Title: radA (DNA repair and recombination protein RadA), Methanococcus maripaludis

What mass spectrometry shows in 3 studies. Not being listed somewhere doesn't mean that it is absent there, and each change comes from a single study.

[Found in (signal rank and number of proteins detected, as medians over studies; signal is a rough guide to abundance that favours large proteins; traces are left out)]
- cultured cells: #140 of 730 (3 studies, 140 to 320)
- cultured cells (Methanococcus maripaludis with Desulfovibrio vulgaris): #660 of 3000 (1 study)

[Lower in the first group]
- HR2 coculture sample 1000 vs ancestral coculture [syntrophic coculture of Methanococcus maripaludis and Desulfovibrio vulgaris]: 1.5-fold (n=5)